# Ift122 – Intraflagellar transport protein 122 homolog in Rattus norvegicus

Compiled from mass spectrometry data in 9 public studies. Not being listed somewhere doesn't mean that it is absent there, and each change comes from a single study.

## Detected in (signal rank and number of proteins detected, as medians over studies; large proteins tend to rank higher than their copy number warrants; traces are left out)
• spermatocytes [#140 of 4300 (1 study)]
• spermatids [#180 of 4200 (1 study)]
• Sertoli cells [#710 of 4400 (1 study)]
• neurointermediate lobe of pituitary [#2100 of 7400 (2 studies, 2000 to 2200)]
• INS-1E cells [#2800 of 10000 (1 study)]
• testis [#1900 of 4400 (2 studies, 1800 to 2000)]
• frontal cortex [#2700 of 6700 (1 study)]
• bone marrow mesenchymal stromal cells [#3400 of 7300 (1 study)]
• heart primordium [#4300 of 7200 (1 study)]

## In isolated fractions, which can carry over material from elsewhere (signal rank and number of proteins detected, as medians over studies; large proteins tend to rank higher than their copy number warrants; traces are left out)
• INS-1E cells, membranes [#2100 of 9300 (1 study)]
• INS-1E cells, cytoplasm [#2000 of 6800 (1 study)]

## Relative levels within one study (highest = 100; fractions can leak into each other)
• testis 100, lung 25
• fractions of INS-1E cells: cytoplasm 100, membranes 99, whole 69, nucleus 41

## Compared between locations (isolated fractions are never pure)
• Rattus norvegicus INS-1E cells | nucleus vs total lysate | 1.7-fold lower (n=3)